**snrnp200 (U5 small nuclear ribonucleoprotein 200 kDa helicase), Xenopus tropicalis**

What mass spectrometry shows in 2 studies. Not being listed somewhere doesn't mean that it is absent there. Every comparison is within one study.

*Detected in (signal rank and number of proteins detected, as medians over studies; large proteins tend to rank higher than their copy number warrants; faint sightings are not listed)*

• stratum corneum [rank 160 of 290 (1 study)]
• toe tip with claw [rank 1100 of 2100 (1 study)]
• back skin [rank 1300 of 2100 (1 study)]
• toe tip [rank 1500 of 2300 (1 study)]